Saccharomyces cerevisiae RSF2 (Respiration factor 2)

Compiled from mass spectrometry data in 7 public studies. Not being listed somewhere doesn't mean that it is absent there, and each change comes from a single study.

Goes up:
- Saccharomyces cerevisiae chemostat cultures at dilution rate 0.2 per hour | nitrogen limitation (C/N 30) vs carbon limitation | 4.8-fold (n=2)
- Saccharomyces cerevisiae chemostat cultures at dilution rate 0.2 per hour | nitrogen limitation (C/N 50) vs carbon limitation | 4.4-fold (n=2)

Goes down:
- chromatin fraction of alpha-factor G1-arrested Saccharomyces cerevisiae cells | Zeocin vs untreated, in wild-type cells | 1.8-fold (n=3)
- whole cells of Saccharomyces cerevisiae strain BY4741 | oleate vs glucose as carbon source | 8.5-fold (n=4)

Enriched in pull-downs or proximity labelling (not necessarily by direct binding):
- TAP pull-downs from Saccharomyces cerevisiae BY4741 cells grown in YPD | Prp43-TAP pull-down vs untagged control pull-down | quantified only in Prp43-TAP (n=4)

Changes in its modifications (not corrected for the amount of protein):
- S303 phosphorylation (P46974): Saccharomyces cerevisiae wild-type cells grown in synthetic dextrose complete medium | nitrogen starvation vs exponential growth, wild type | 2.1-fold higher (n=6)
- S322 phosphorylation (P46974): Saccharomyces cerevisiae cells grown in SD medium | 8 days of starvation vs exponential growth, both untreated | 7.4-fold higher (n=3)
- S322 phosphorylation (P46974): Saccharomyces cerevisiae wild-type cells grown in synthetic dextrose complete medium | nitrogen starvation vs exponential growth, wild type | 1.5-fold higher (n=6)
- S323 phosphorylation (P46974): Saccharomyces cerevisiae wild-type cells grown in synthetic dextrose complete medium | nitrogen starvation vs exponential growth, wild type | 1.5-fold higher (n=6)
- S535 phosphorylation (P46974): Saccharomyces cerevisiae wild-type cells grown in synthetic dextrose complete medium | nitrogen starvation vs exponential growth, wild type | 2-fold lower (n=6)
- S632 phosphorylation (P46974): Saccharomyces cerevisiae wild-type cells grown in synthetic dextrose complete medium | nitrogen starvation vs exponential growth, wild type | 1.9-fold lower (n=6)
- S754 phosphorylation (P46974): Saccharomyces cerevisiae cells grown in synthetic dextrose complete medium | rapamycin for 1 h vs untreated, in npr1 deletion cells | 1.7-fold higher (n=3)
- T332 phosphorylation (P46974): Saccharomyces cerevisiae cells grown in synthetic dextrose complete medium | rim15 deletion vs wild type, both treated with rapamycin for 1 h | 2.2-fold lower (n=3)
- T332 phosphorylation (P46974): Saccharomyces cerevisiae cells grown in synthetic dextrose complete medium | rapamycin for 1 h vs untreated, in npr1 deletion cells | 2.2-fold higher (n=3)
- T665 phosphorylation (P46974): Saccharomyces cerevisiae cells grown in synthetic dextrose complete medium | rim15 deletion vs wild type, both treated with rapamycin for 1 h | 2.4-fold lower (n=3)
- T665 phosphorylation (P46974): Saccharomyces cerevisiae cells grown in synthetic dextrose complete medium | rapamycin for 1 h vs untreated, in npr1 deletion cells | 1.6-fold higher (n=3)